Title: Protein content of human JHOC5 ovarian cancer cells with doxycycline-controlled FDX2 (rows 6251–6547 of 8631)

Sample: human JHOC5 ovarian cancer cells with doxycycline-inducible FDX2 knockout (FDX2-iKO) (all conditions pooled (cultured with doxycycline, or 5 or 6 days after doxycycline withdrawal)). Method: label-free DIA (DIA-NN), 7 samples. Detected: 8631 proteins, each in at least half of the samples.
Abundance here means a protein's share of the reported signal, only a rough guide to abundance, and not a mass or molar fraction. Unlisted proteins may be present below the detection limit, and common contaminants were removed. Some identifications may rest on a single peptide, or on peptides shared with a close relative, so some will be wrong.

rank	gene	protein id	description	abundance (ppm)	seen in
6251	PDSS2	Q86YH6	All trans-polyprenyl-diphosphate synthase PDSS2	7	7/7
6252	HEMK2	Q9Y5N5	Methyltransferase HEMK2	6.9	7/7
6253	CAMSAP3	Q9P1Y5	Calmodulin-regulated spectrin-associated protein 3	6.9	7/7
6254	EFL1	Q7Z2Z2	Elongation factor-like GTPase 1	6.9	7/7
6255	COL12A1	Q99715	Collagen alpha-1(XII) chain	6.9	7/7
6256	SLC26A11	Q86WA9	Sodium-independent sulfate anion transporter	6.9	7/7
6257	NME4	O00746	Nucleoside diphosphate kinase, mitochondrial	6.9	7/7
6258	SINHCAF	Q9NP50	SIN3-HDAC complex-associated factor	6.9	7/7
6259	PRKAB2	O43741	5'-AMP-activated protein kinase subunit beta-2	6.9	7/7
6260	BRMS1L	Q5PSV4	Breast cancer metastasis-suppressor 1-like protein	6.9	7/7
6261	L3MBTL3	Q96JM7	Lethal(3)malignant brain tumor-like protein 3	6.9	7/7
6262	USP9Y	O00507	Ubiquitin carboxyl-terminal hydrolase 9Y	6.9	7/7
6263	ZNF627	Q7L945	Zinc finger protein 627	6.9	5/7
6264	RABAC1	Q9UI14	Prenylated Rab acceptor protein 1	6.9	7/7
6265	GPN3	Q9UHW5	GPN-loop GTPase 3	6.9	7/7
6266	UQCR11	O14957	Cytochrome b-c1 complex subunit 10	6.9	7/7
6267	PI4K2B	Q8TCG2	Phosphatidylinositol 4-kinase type 2-beta	6.9	7/7
6268	SMCR8	Q8TEV9	Guanine nucleotide exchange protein SMCR8	6.9	7/7
6269	PPCDC	Q96CD2	Phosphopantothenoylcysteine decarboxylase	6.9	6/7
6270	BANP	Q8N9N5	Protein BANP	6.9	7/7
6271	D2HGDH	Q8N465	D-2-hydroxyglutarate dehydrogenase, mitochondrial	6.9	7/7
6272	CCDC117	Q8IWD4	Coiled-coil domain-containing protein 117	6.9	7/7
6273	SYNGR3	O43761	Synaptogyrin-3	6.9	7/7
6274	NUBP1	P53384	Cytosolic Fe-S cluster assembly factor NUBP1	6.9	7/7
6275	GFRA1	P56159	GDNF family receptor alpha-1	6.9	7/7
6276	ARHGEF5	Q12774	Rho guanine nucleotide exchange factor 5	6.9	7/7
6277	KIAA0930	Q6ICG6	Uncharacterized protein KIAA0930	6.9	7/7
6278	ZBTB7B	O15156	Zinc finger and BTB domain-containing protein 7B	6.9	7/7
6279	WDR73	Q6P4I2	Integrator complex assembly factor WDR73	6.9	7/7
6280	BAG4	O95429	BAG family molecular chaperone regulator 4	6.8	7/7
6281	PGS1	Q32NB8	CDP-diacylglycerol--glycerol-3-phosphate 3-phosphatidyltransferase, mitochondrial	6.8	7/7
6282	PIGG	Q5H8A4	GPI ethanolamine phosphate transferase 2, catalytic subunit	6.8	7/7
6283	LIMK2	P53671	LIM domain kinase 2	6.8	7/7
6284	C2orf69	Q8N8R5	Mitochondrial protein C2orf69	6.8	7/7
6285	RNF220	Q5VTB9	E3 ubiquitin-protein ligase RNF220	6.8	7/7
6286	SCD5	Q86SK9	Stearoyl-CoA desaturase 5	6.8	7/7
6287	SLC2A10	O95528	Solute carrier family 2, facilitated glucose transporter member 10	6.8	7/7
6288	ZNF462	Q96JM2	Zinc finger protein 462	6.8	7/7
6289	NABP1	Q96AH0	SOSS complex subunit B2	6.8	7/7
6290	LYPD1	Q8N2G4	Ly6/PLAUR domain-containing protein 1	6.8	7/7
6291	F3	P13726	Tissue factor	6.8	7/7
6292	ST7L	Q8TDW4	Suppressor of tumorigenicity 7 protein-like	6.8	7/7
6293	GPATCH2	Q9NW75	G patch domain-containing protein 2	6.8	7/7
6294	BLOC1S2	Q6QNY1	Biogenesis of lysosome-related organelles complex 1 subunit 2	6.8	7/7
6295	NIPA2	Q8N8Q9	Magnesium transporter NIPA2	6.8	7/7
6296	CELSR1	Q9NYQ6	Cadherin EGF LAG seven-pass G-type receptor 1	6.8	7/7
6297	CNOT8	Q9UFF9	CCR4-NOT transcription complex subunit 8	6.8	7/7
6298	LATS2	Q9NRM7	Serine/threonine-protein kinase LATS2	6.8	7/7
6299	ZNF639	Q9UID6	Zinc finger protein 639	6.8	7/7
6300	LSM7	Q9UK45	U6 snRNA-associated Sm-like protein LSm7	6.7	7/7
6301	RPAP1	Q9BWH6	RNA polymerase II-associated protein 1	6.7	7/7
6302	HNF1A	P20823	Hepatocyte nuclear factor 1-alpha	6.7	6/7
6303	WWP1	Q9H0M0	NEDD4-like E3 ubiquitin-protein ligase WWP1	6.7	7/7
6304	GATAD1	Q8WUU5	GATA zinc finger domain-containing protein 1	6.7	7/7
6305	DMXL1	Q9Y485	DmX-like protein 1	6.7	7/7
6306	MSL3	Q8N5Y2	MSL complex subunit 3	6.7	7/7
6307	GCAT	O75600	2-amino-3-ketobutyrate coenzyme A ligase, mitochondrial	6.7	7/7
6308	ANKMY2	Q8IV38	Ankyrin repeat and MYND domain-containing protein 2	6.7	7/7
6309	ASB6	Q9NWX5	Ankyrin repeat and SOCS box protein 6	6.7	7/7
6310	CGNL1	Q0VF96	Cingulin-like protein 1	6.7	7/7
6311	SAMD9	Q5K651	Sterile alpha motif domain-containing protein 9	6.7	7/7
6312	PRAME	P78395	Melanoma antigen preferentially expressed in tumors	6.7	7/7
6313	MED28	Q9H204	Mediator of RNA polymerase II transcription subunit 28	6.7	7/7
6314	RNF169	Q8NCN4	E3 ubiquitin-protein ligase RNF169	6.7	7/7
6315	TRMT11	Q7Z4G4	tRNA (guanine(10)-N(2))-methyltransferase TRMT11	6.7	7/7
6316	SIRT7	Q9NRC8	NAD-dependent protein deacetylase sirtuin-7	6.7	7/7
6317	DHRS4	Q9BTZ2	Dehydrogenase/reductase SDR family member 4	6.7	7/7
6318	PTX3	P26022	Pentraxin-related protein PTX3	6.7	7/7
6319	IL4R	P24394	Interleukin-4 receptor subunit alpha	6.7	7/7
6320	JADE1	Q6IE81	Protein Jade-1	6.7	7/7
6321	FAM3A	P98173	Protein FAM3A	6.7	7/7
6322	TATDN3	Q17R31	Deoxyribonuclease TATDN3	6.7	7/7
6323	SOX17	Q9H6I2	Transcription factor SOX-17	6.7	7/7
6324	KLHL11	Q9NVR0	Kelch-like protein 11	6.7	7/7
6325	ACTR6	Q9GZN1	Actin-related protein 6	6.7	7/7
6326	PRKCE	Q02156	Protein kinase C epsilon type	6.7	7/7
6327	MSANTD4	Q8NCY6	Myb/SANT-like DNA-binding domain-containing protein 4	6.7	7/7
6328	FGD6	Q6ZV73	FYVE, RhoGEF and PH domain-containing protein 6	6.7	7/7
6329	ATRX	P46100	Transcriptional regulator ATRX	6.7	7/7
6330	DGAT1	O75907	Diacylglycerol O-acyltransferase 1	6.6	7/7
6331	EPB41L5	Q9HCM4	Band 4.1-like protein 5	6.6	7/7
6332	INPP5F	Q9Y2H2	Phosphatidylinositide phosphatase SAC2	6.6	7/7
6333	CCNY	Q8ND76	Cyclin-Y	6.6	7/7
6334	PHKA2	P46019	Phosphorylase b kinase regulatory subunit alpha, liver isoform	6.6	7/7
6335	CDK2AP1	O14519	Cyclin-dependent kinase 2-associated protein 1	6.6	7/7
6336	SZT2	Q5T011	KICSTOR complex protein SZT2	6.6	7/7
6337	KBTBD11	O94819	Kelch repeat and BTB domain-containing protein 11	6.6	7/7
6338	USP43	Q70EL4	Ubiquitin carboxyl-terminal hydrolase 43	6.6	7/7
6339	TRIM24	O15164	Transcription intermediary factor 1-alpha	6.6	7/7
6340	WNT5B	Q9H1J7	Protein Wnt-5b	6.6	7/7
6341	PTDSS2	Q9BVG9	Phosphatidylserine synthase 2	6.6	7/7
6342	TOP3B	O95985	DNA topoisomerase 3-beta-1	6.6	7/7
6343	PARP2	Q9UGN5	Poly [ADP-ribose] polymerase 2	6.6	7/7
6344	REST	Q13127	RE1-silencing transcription factor	6.6	7/7
6345	FGFR1OP2	Q9NVK5	FGFR1 oncogene partner 2	6.6	7/7
6346	TROAP	Q12815	Tastin	6.6	5/7
6347	FIZ1	Q96SL8	Flt3-interacting zinc finger protein 1	6.6	7/7
6348	HMG20B	Q9P0W2	SWI/SNF-related matrix-associated actin-dependent regulator of chromatin subfamily E member 1-related	6.6	7/7
6349	JMJD8	Q96S16	JmjC domain-containing protein 8	6.6	7/7
6350	ABCB8	Q9NUT2	Mitochondrial potassium channel ATP-binding subunit	6.5	7/7
6351	CTSC	P53634	Dipeptidyl peptidase 1	6.5	7/7
6352	PAN2	Q504Q3	PAN2-PAN3 deadenylation complex catalytic subunit PAN2	6.5	7/7
6353	ARHGEF17	Q96PE2	Rho guanine nucleotide exchange factor 17	6.5	7/7
6354	SIKE1	Q9BRV8	Suppressor of IKBKE 1	6.5	7/7
6355	RNASET2	O00584	Ribonuclease T2	6.5	7/7
6356	CRTC1	Q6UUV9	CREB-regulated transcription coactivator 1	6.5	7/7
6357	VAV2	P52735	Guanine nucleotide exchange factor VAV2	6.5	7/7
6358	FMNL3	Q8IVF7	Formin-like protein 3	6.5	7/7
6359	DDX60	Q8IY21	Probable ATP-dependent RNA helicase DDX60	6.5	7/7
6360	NCOA6	Q14686	Nuclear receptor coactivator 6	6.5	7/7
6361	CTU2	Q2VPK5	Cytoplasmic tRNA 2-thiolation protein 2	6.5	7/7
6362	TDRP	Q86YL5	Testis development-related protein	6.5	7/7
6363	CENPL	Q8N0S6	Centromere protein L	6.5	7/7
6364	SDHAF3	Q9NRP4	Succinate dehydrogenase assembly factor 3, mitochondrial	6.5	7/7
6365	GNPTAB	Q3T906	N-acetylglucosamine-1-phosphotransferase subunits alpha/beta	6.5	7/7
6366	FBXL19	Q6PCT2	F-box/LRR-repeat protein 19	6.5	7/7
6367	KANK1	Q14678	KN motif and ankyrin repeat domain-containing protein 1	6.5	7/7
6368	ZNF24	P17028	Zinc finger protein 24	6.5	7/7
6369	MPDZ	O75970	Multiple PDZ domain protein	6.5	7/7
6370	APOL1	O14791	Apolipoprotein L1	6.5	7/7
6371	STOML1	Q9UBI4	Stomatin-like protein 1	6.5	7/7
6372	SLC36A4	Q6YBV0	Neutral amino acid uniporter 4	6.5	6/7
6373	SLC48A1	Q6P1K1	Heme transporter HRG1	6.4	7/7
6374	NUAK2	Q9H093	NUAK family SNF1-like kinase 2	6.4	7/7
6375	SUFU	Q9UMX1	Suppressor of fused homolog	6.4	7/7
6376	STAT5B	P51692	Signal transducer and activator of transcription 5B	6.4	7/7
6377	RIOK2	Q9BVS4	Serine/threonine-protein kinase RIO2	6.4	7/7
6378	MAPRE3	Q9UPY8	Microtubule-associated protein RP/EB family member 3	6.4	7/7
6379	SKP2	Q13309	S-phase kinase-associated protein 2	6.4	6/7
6380	TAF1A	Q15573	TATA box-binding protein-associated factor RNA polymerase I subunit A	6.4	7/7
6381	MVB12B	Q9H7P6	Multivesicular body subunit 12B	6.4	7/7
6382	FHIP1A	Q05DH4	FHF complex subunit HOOK-interacting protein 1A	6.4	7/7
6383	INTS12	Q96CB8	Integrator complex subunit 12	6.4	7/7
6384	TMEM132A	Q24JP5	Transmembrane protein 132A	6.4	7/7
6385	WDR62	O43379	WD repeat-containing protein 62	6.4	7/7
6386	ENGASE	Q8NFI3	Cytosolic endo-beta-N-acetylglucosaminidase	6.4	7/7
6387	MREG	Q8N565	Melanoregulin	6.4	7/7
6388	TAOK2	Q9UL54	Serine/threonine-protein kinase TAO2	6.4	7/7
6389	BIRC2	Q13490	Baculoviral IAP repeat-containing protein 2	6.4	7/7
6390	ANAPC16	Q96DE5	Anaphase-promoting complex subunit 16	6.4	7/7
6391	DOCK10	Q96BY6	Dedicator of cytokinesis protein 10	6.4	7/7
6392	SAMD1	Q6SPF0	Sterile alpha motif domain-containing protein 1	6.4	7/7
6393	ABCD1	P33897	ATP-binding cassette sub-family D member 1	6.4	7/7
6394	KCNJ16	Q9NPI9	Inward rectifier potassium channel 16	6.4	5/7
6395	TRAK1	Q9UPV9	Trafficking kinesin-binding protein 1	6.4	7/7
6396	RALGPS2	Q86X27	Ras-specific guanine nucleotide-releasing factor RalGPS2	6.4	7/7
6397	B4GALT6	Q9UBX8	Beta-1,4-galactosyltransferase 6	6.4	7/7
6398	TNFRSF1A	P19438	Tumor necrosis factor receptor superfamily member 1A	6.4	7/7
6399	TMEM161A	Q9NX61	Transmembrane protein 161A	6.4	7/7
6400	SASS6	Q6UVJ0	Spindle assembly abnormal protein 6 homolog	6.4	7/7
6401	USP1	O94782	Ubiquitin carboxyl-terminal hydrolase 1	6.4	7/7
6402	BRWD3	Q6RI45	Bromodomain and WD repeat-containing protein 3	6.4	7/7
6403	ANKRD50	Q9ULJ7	Ankyrin repeat domain-containing protein 50	6.4	7/7
6404	TASOR2	Q5VWN6	Protein TASOR 2	6.4	7/7
6405	CHKB	Q9Y259	Choline/ethanolamine kinase	6.3	7/7
6406	TTF1	Q15361	Transcription termination factor 1	6.3	7/7
6407	TGFB1	P01137	Transforming growth factor beta-1 proprotein	6.3	7/7
6408	MINDY1	Q8N5J2	Ubiquitin carboxyl-terminal hydrolase MINDY-1	6.3	7/7
6409	ADCY6	O43306	Adenylate cyclase type 6	6.3	7/7
6410	MOSPD1	Q9UJG1	Motile sperm domain-containing protein 1	6.3	7/7
6411	AMMECR1L	Q6DCA0	AMMECR1-like protein	6.3	7/7
6412	ZDHHC17	Q8IUH5	Palmitoyltransferase ZDHHC17	6.3	7/7
6413	MRTFA	Q969V6	Myocardin-related transcription factor A	6.3	7/7
6414	TNFAIP1	Q13829	BTB/POZ domain-containing adapter for CUL3-mediated RhoA degradation protein 2	6.3	7/7
6415	SHPK	Q9UHJ6	Sedoheptulokinase	6.3	7/7
6416	PBLD	P30039	Phenazine biosynthesis-like domain-containing protein	6.3	7/7
6417	BNIP2	Q12982	BCL2/adenovirus E1B 19 kDa protein-interacting protein 2	6.3	7/7
6418	LIN54	Q6MZP7	Protein lin-54 homolog	6.3	7/7
6419	EMSY	Q7Z589	BRCA2-interacting transcriptional repressor EMSY	6.3	7/7
6420	CASKIN2	Q8WXE0	Caskin-2	6.3	7/7
6421	KDELR3	O43731	ER lumen protein-retaining receptor 3	6.3	7/7
6422	PTBP2	Q9UKA9	Polypyrimidine tract-binding protein 2	6.3	7/7
6423	CES2	O00748	Cocaine esterase	6.3	7/7
6424	RNF26	Q9BY78	E3 ubiquitin-protein ligase RNF26	6.3	7/7
6425	PIGX	Q8TBF5	GPI alpha-1,4-mannosyltransferase I, stabilizing subunit	6.3	7/7
6426	ABCB1	P08183	ATP-dependent translocase ABCB1	6.3	7/7
6427	POLE3	Q9NRF9	DNA polymerase epsilon subunit 3	6.3	7/7
6428	DEPDC1B	Q8WUY9	DEP domain-containing protein 1B	6.3	7/7
6429	TRMT10A	Q8TBZ6	tRNA methyltransferase 10 homolog A	6.2	7/7
6430	CDK13	Q14004	Cyclin-dependent kinase 13	6.2	7/7
6431	POFUT2	Q9Y2G5	GDP-fucose protein O-fucosyltransferase 2	6.2	7/7
6432	FBXO45	P0C2W1	F-box/SPRY domain-containing protein 1	6.2	7/7
6433	ATG4B	Q9Y4P1	Cysteine protease ATG4B	6.2	7/7
6434	B3GALT6	Q96L58	Beta-1,3-galactosyltransferase 6	6.2	7/7
6435	ZNF724	A8MTY0	Zinc finger protein 724	6.2	5/7
6436	BLZF1	Q9H2G9	Golgin-45	6.2	7/7
6437	TGFBR1	P36897	TGF-beta receptor type-1	6.2	7/7
6438	ZNF22	P17026	Zinc finger protein 22	6.2	7/7
6439	BRAT1	Q6PJG6	Integrator complex assembly factor BRAT1	6.2	7/7
6440	TMCC1	O94876	Transmembrane and coiled-coil domains protein 1	6.2	7/7
6441	KIAA1143	Q96AT1	Uncharacterized protein KIAA1143	6.2	7/7
6442	WDR83	Q9BRX9	WD repeat domain-containing protein 83	6.2	7/7
6443	MBLAC2	Q68D91	Acyl-coenzyme A thioesterase MBLAC2	6.2	7/7
6444	ZNF800	Q2TB10	Zinc finger protein 800	6.2	7/7
6445	POLE2	P56282	DNA polymerase epsilon subunit 2	6.2	6/7
6446	TAF3	Q5VWG9	Transcription initiation factor TFIID subunit 3	6.2	7/7
6447	MFAP3	P55082	Microfibril-associated glycoprotein 3	6.2	7/7
6448	CAPN15	O75808	Calpain-15	6.2	7/7
6449	LCOR	Q96JN0	Ligand-dependent corepressor	6.2	7/7
6450	PMEPA1	Q969W9	Protein TMEPAI	6.2	7/7
6451	UHRF2	Q96PU4	E3 ubiquitin-protein ligase UHRF2	6.2	7/7
6452	CHEK2	O96017	Serine/threonine-protein kinase Chk2	6.2	7/7
6453	DPM3	Q9P2X0	Dolichol-phosphate mannosyltransferase subunit 3	6.2	7/7
6454	RBSN	Q9H1K0	Rabenosyn-5	6.2	7/7
6455	MTRES1	Q9P0P8	Mitochondrial transcription rescue factor 1	6.2	7/7
6456	WDR54	Q9H977	WD repeat-containing protein 54	6.2	7/7
6457	SMIM19	Q96E16	Small integral membrane protein 19	6.2	7/7
6458	PPIC	P45877	Peptidyl-prolyl cis-trans isomerase C	6.2	7/7
6459	SELENOH	Q8IZQ5	Selenoprotein H	6.2	7/7
6460	NPAP1	Q9NZP6	Nuclear pore-associated protein 1	6.2	7/7
6461	SCAP	Q12770	Sterol regulatory element-binding protein cleavage-activating protein	6.2	7/7
6462	EML2	O95834	Echinoderm microtubule-associated protein-like 2	6.1	7/7
6463	NAGLU	P54802	Alpha-N-acetylglucosaminidase	6.1	7/7
6464	KAT6A	Q92794	Histone acetyltransferase KAT6A	6.1	7/7
6465	IGFN1	Q86VF2	Immunoglobulin-like and fibronectin type III domain-containing protein 1	6.1	7/7
6466	BORCS6	Q96GS4	BLOC-1-related complex subunit 6	6.1	7/7
6467	PIGM	Q9H3S5	GPI alpha-1,4-mannosyltransferase I, catalytic subunit	6.1	7/7
6468	SH3D19	Q5HYK7	SH3 domain-containing protein 19	6.1	7/7
6469	ABHD3	Q8WU67	Phospholipase ABHD3	6.1	6/7
6470	CBX4	O00257	E3 SUMO-protein ligase CBX4	6.1	7/7
6471	SLC35A1	P78382	CMP-sialic acid transporter	6.1	7/7
6472	B4GALNT1	Q00973	Beta-1,4 N-acetylgalactosaminyltransferase 1	6.1	7/7
6473	NTAN1	Q96AB6	Protein N-terminal asparagine amidohydrolase	6.1	7/7
6474	TMUB1	Q9BVT8	Transmembrane and ubiquitin-like domain-containing protein 1	6.1	7/7
6475	ZFP36L2	P47974	mRNA decay activator protein ZFP36L2	6.1	7/7
6476	PSMG4	Q5JS54	Proteasome assembly chaperone 4	6.1	7/7
6477	GGA3	Q9NZ52	ADP-ribosylation factor-binding protein GGA3	6.1	7/7
6478	PRUNE1	Q86TP1	Exopolyphosphatase PRUNE1	6.1	7/7
6479	SEMA4C	Q9C0C4	Semaphorin-4C	6.1	7/7
6480	METTL2B	Q6P1Q9	tRNA N(3)-cytidine methyltransferase METTL2B	6.1	7/7
6481	CCN2	P29279	CCN family member 2	6.1	7/7
6482	TUBB1	Q9H4B7	Tubulin beta-1 chain	6.1	7/7
6483	PLPP6	Q8IY26	Polyisoprenoid diphosphate/phosphate phosphohydrolase PLPP6	6.1	7/7
6484	SGO2	Q562F6	Shugoshin 2	6.1	5/7
6485	FAM89A	Q96GI7	Protein FAM89A	6.1	6/7
6486	FURIN	P09958	Furin	6.1	7/7
6487	SLC36A1	Q7Z2H8	Proton-coupled amino acid transporter 1	6.1	7/7
6488	DESI2	Q9BSY9	Deubiquitinase DESI2	6.1	7/7
6489	FAM210A	Q96ND0	Protein FAM210A	6.1	7/7
6490	PLEKHG4	Q58EX7	Puratrophin-1	6.1	7/7
6491	ZNF574	Q6ZN55	Zinc finger protein 574	6.1	7/7
6492	COA1	Q9GZY4	Cytochrome c oxidase assembly factor 1 homolog	6.1	7/7
6493	PNPLA8	Q9NP80	Calcium-independent phospholipase A2-gamma	6.1	7/7
6494	ULBP3	Q9BZM4	UL16-binding protein 3	6.1	7/7
6495	MTM1	Q13496	Myotubularin	6	7/7
6496	PCNX3	Q9H6A9	Pecanex-like protein 3	6	7/7
6497	ZDHHC8	Q9ULC8	Palmitoyltransferase ZDHHC8	6	7/7
6498	WDR24	Q96S15	GATOR2 complex protein WDR24	6	7/7
6499	KCTD3	Q9Y597	BTB/POZ domain-containing protein KCTD3	6	7/7
6500	HSP90AA4P	Q58FG1	Putative heat shock protein HSP 90-alpha A4	6	7/7
6501	TTC9	Q92623	Tetratricopeptide repeat protein 9A	6	7/7
6502	USP46	P62068	Ubiquitin carboxyl-terminal hydrolase 46	6	7/7
6503	HBEGF	Q99075	Proheparin-binding EGF-like growth factor	6	7/7
6504	GPD1L	Q8N335	Glycerol-3-phosphate dehydrogenase 1-like protein	6	7/7
6505	EOGT	Q5NDL2	EGF domain-specific O-linked N-acetylglucosamine transferase	6	7/7
6506	CACNA2D1	P54289	Voltage-dependent calcium channel subunit alpha-2/delta-1	6	7/7
6507	INPP4B	O15327	Inositol polyphosphate 4-phosphatase type II	6	7/7
6508	TRIM56	Q9BRZ2	E3 ubiquitin-protein ligase TRIM56	6	7/7
6509	CFAP36	Q96G28	Cilia- and flagella-associated protein 36	6	7/7
6510	ZBTB2	Q8N680	Zinc finger and BTB domain-containing protein 2	6	7/7
6511	TDG	Q13569	G/T mismatch-specific thymine DNA glycosylase	6	7/7
6512	MLLT10	P55197	Protein AF-10	6	7/7
6513	OGG1	O15527	N-glycosylase/DNA lyase	6	7/7
6514	SRSF12	Q8WXF0	Serine/arginine-rich splicing factor 12	6	7/7
6515	DCUN1D3	Q8IWE4	DCN1-like protein 3	6	7/7
6516	PI4KB	Q9UBF8	Phosphatidylinositol 4-kinase beta	6	7/7
6517	NPRL3	Q12980	GATOR1 complex protein NPRL3	6	7/7
6518	SPHK2	Q9NRA0	Sphingosine kinase 2	6	7/7
6519	RAD54B	Q9Y620	DNA repair and recombination protein RAD54B	6	7/7
6520	MAP4K2	Q12851	Mitogen-activated protein kinase kinase kinase kinase 2	6	7/7
6521	DHRS13	Q6UX07	Dehydrogenase/reductase SDR family member 13	5.9	7/7
6522	TMEM35B	Q8NCS4	Transmembrane protein 35B	5.9	7/7
6523	TUSC2	O75896	Tumor suppressor candidate 2	5.9	7/7
6524	PUS3	Q9BZE2	tRNA pseudouridine(38/39) synthase	5.9	7/7
6525	ZFAND3	Q9H8U3	AN1-type zinc finger protein 3	5.9	7/7
6526	TADA2A	O75478	Transcriptional adapter 2-alpha	5.9	7/7
6527	UBXN2B	Q14CS0	UBX domain-containing protein 2B	5.9	7/7
6528	CCDC25	Q86WR0	Coiled-coil domain-containing protein 25	5.9	7/7
6529	HOMEZ	Q8IX15	Homeobox and leucine zipper protein Homez	5.9	7/7
6530	MT-ATP6	P00846	ATP synthase F(0) complex subunit a	5.9	7/7
6531	WDR59	Q6PJI9	GATOR2 complex protein WDR59	5.9	7/7
6532	NISCH	Q9Y2I1	Nischarin	5.9	7/7
6533	MYH16	Q9H6N6	Putative uncharacterized protein MYH16	5.9	7/7
6534	ZNF740	Q8NDX6	Zinc finger protein 740	5.9	7/7
6535	PRICKLE3	O43900	Prickle planar cell polarity protein 3	5.9	7/7
6536	NDUFB1	O75438	NADH dehydrogenase [ubiquinone] 1 beta subcomplex subunit 1	5.9	7/7
6537	AVEN	Q9NQS1	Cell death regulator Aven	5.9	7/7
6538	NCALD	P61601	Neurocalcin-delta	5.9	7/7
6539	PIGW	Q7Z7B1	Glucosaminyl-phosphatidylinositol-acyltransferase PIGW	5.9	7/7
6540	PTPN13	Q12923	Tyrosine-protein phosphatase non-receptor type 13	5.9	7/7
6541	CENPT	Q96BT3	Centromere protein T	5.8	7/7
6542	BNC2	Q6ZN30	Zinc finger protein basonuclin-2	5.8	7/7
6543	C2CD2L	O14523	Phospholipid transfer protein C2CD2L	5.8	7/7
6544	PICK1	Q9NRD5	PRKCA-binding protein	5.8	7/7
6545	LLGL2	Q6P1M3	LLGL scribble cell polarity complex component 2	5.8	7/7
6546	GLIPR2	Q9H4G4	Golgi-associated plant pathogenesis-related protein 1	5.8	7/7
6547	SMIM11	P58511	Small integral membrane protein 11	5.8	7/7